**Signal recognition particle subunit SRP68 (PF3D7_0621900), Plasmodium falciparum**

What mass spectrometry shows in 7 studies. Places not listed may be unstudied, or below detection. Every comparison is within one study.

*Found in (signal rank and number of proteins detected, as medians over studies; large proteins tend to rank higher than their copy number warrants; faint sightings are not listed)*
cultured cells | rank 620 of 3800 (2 studies, 470 to 770)
asexual blood stage (Plasmodium falciparum with Homo sapiens) | rank 1100 of 5900 (1 study)
gametocytes | rank 1200 of 4300 (1 study)
stage V gametocytes | rank 1000 of 2300 (1 study)
cultured cells (Plasmodium falciparum with Homo sapiens) | rank 1100 of 2500 (1 study)

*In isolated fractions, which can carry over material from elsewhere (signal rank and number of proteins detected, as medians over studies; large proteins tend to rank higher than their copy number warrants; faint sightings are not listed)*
gametocytes, 45-60% sucrose fraction | rank 510 of 1700 (1 study)

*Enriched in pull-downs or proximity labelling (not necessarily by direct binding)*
PfSAMS-GFP-BirA pull-down vs wild-type NF54 control pull-down — streptavidin pull-downs from schizont-stage Plasmodium falciparum NF54 parasites cultured in human erythrocytes — 2.8-fold (n=3)